== Homo sapiens Opticin (OPTC) ==

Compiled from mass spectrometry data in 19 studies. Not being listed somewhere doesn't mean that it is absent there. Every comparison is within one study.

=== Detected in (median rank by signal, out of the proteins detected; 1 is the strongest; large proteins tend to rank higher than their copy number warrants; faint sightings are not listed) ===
epiretinal membrane [rank 30 of 1200 (1 study)]
lens capsule [rank 36 of 680 (2 studies, 19 to 52)]
aqueous humor [rank 53 of 700 (7 studies, 17 to 74)]
anterior lens capsule [rank 170 of 5500 (1 study)]
vitreous humor [rank 64 of 600 (4 studies, 29 to 110)]
iris [rank 600 of 2800 (1 study)]

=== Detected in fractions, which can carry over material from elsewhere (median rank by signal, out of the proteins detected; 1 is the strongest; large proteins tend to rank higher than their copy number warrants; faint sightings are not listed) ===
aqueous humor, depleted of abundant proteins [rank 48 of 530 (1 study)]
vitreous humor, depleted of abundant proteins [rank 34 of 210 (1 study)]

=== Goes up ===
embryoid bodies differentiated from human H9 embryonic stem cells vs human H9 embryonic stem cells; embryoid body differentiation vs undifferentiated stem cells: 1.9× (n=3)
human MCF7 breast cancer cells; long-term estrogen deprivation vs parental regular medium: 2× (n=3)

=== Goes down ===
human induced pluripotent stem cells 201B7 vs human dermal fibroblasts HDF1388 in culture; iPSC 201B7 vs parental dermal fibroblasts: quantified only in Fibroblasts (n=3)
vitreous humor of patients undergoing vitrectomy, depleted of abundant proteins; proliferative diabetic retinopathy vs idiopathic epiretinal membrane: 1.9× (n=4)